# dut-1, Deoxyuridine 5'-triphosphate nucleotidohydrolase, Neurospora crassa

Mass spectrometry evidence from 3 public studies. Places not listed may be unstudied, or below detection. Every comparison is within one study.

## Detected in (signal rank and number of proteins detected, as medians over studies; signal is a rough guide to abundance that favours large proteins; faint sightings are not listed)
mycelium: #1300 of 3600 (1 study)
conidia: #1500 of 3600 (1 study)
cultured cells: #1700 of 3200 (2 studies, 1200 to 2200)